## Equus caballus AASDHPPT, L-aminoadipate-semialdehyde dehydrogenase-phosphopantetheinyl transferase

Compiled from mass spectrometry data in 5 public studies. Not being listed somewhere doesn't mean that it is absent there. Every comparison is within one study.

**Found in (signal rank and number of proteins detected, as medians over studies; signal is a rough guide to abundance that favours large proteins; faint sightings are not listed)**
- right atrium | no. 2000 of 4800 (1 study)
- right ventricle | no. 2000 of 4600 (1 study)
- superficial digital flexor tendon | no. 2100 of 4600 (1 study)
- myofibroblasts | no. 1800 of 3200 (1 study)
- left ventricle | no. 2200 of 4500 (1 study)
- deep digital flexor tendon | no. 2200 of 3900 (1 study)
- common digital extensor tendon | no. 2200 of 3800 (1 study)
- left atrium | no. 2000 of 3100 (3 studies, 1300 to 2000)